**Cricetulus griseus LIM domain and actin binding 1 (Lima1)**

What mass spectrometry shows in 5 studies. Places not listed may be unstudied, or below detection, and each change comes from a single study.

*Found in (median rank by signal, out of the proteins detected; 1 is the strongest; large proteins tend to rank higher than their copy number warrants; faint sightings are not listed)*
* CHO-K1 cells  no. 590 of 3000 (5 studies, 280 to 2200)
* CHO-K1GS cells  no. 1000 of 4700 (1 study)

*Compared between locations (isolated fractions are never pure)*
* small extracellular vesicles vs soluble host cell protein, late death phase — Cricetulus griseus CHO-K1 cells — quantified only in HCP late death (n=2)